# TIGAR (TP53 induced glycolysis regulatory phosphatase), Chlorocebus sabaeus

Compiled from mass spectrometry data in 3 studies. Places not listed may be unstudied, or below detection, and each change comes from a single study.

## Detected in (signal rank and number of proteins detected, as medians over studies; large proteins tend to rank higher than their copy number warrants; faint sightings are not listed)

Vero E6 cells (Chlorocebus sabaeus with Severe acute respiratory syndrome coronavirus 2): rank 2000 of 5300 (2 studies)
Vero E6 cells: rank 2300 of 6100 (1 study)
COS-7 cells: rank 3700 of 7900 (1 study)